## Amuc_1425 Kelch repeat-containing protein in Akkermansia muciniphila

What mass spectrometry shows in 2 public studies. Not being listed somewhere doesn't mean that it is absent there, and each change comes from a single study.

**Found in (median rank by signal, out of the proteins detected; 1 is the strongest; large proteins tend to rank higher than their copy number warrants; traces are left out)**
* cultured cells; rank 980 of 1500 (1 study)
* feces (Mus musculus with Bacteroides caecimuris with Akkermansia muciniphila); rank 2100 of 3900 (1 study)

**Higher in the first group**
* added Akkermansia muciniphila vs Bacteroides caecimuris alone, in control mice [feces of gnotobiotic mice colonized with Bacteroides caecimuris]: quantified only in wild type, +Akkermansia (n=6)
* added Akkermansia muciniphila vs Bacteroides caecimuris alone, in Hsp60-deleted mice [feces of gnotobiotic mice colonized with Bacteroides caecimuris]: quantified only in Hsp60 deletion, +Akkermansia (n=6)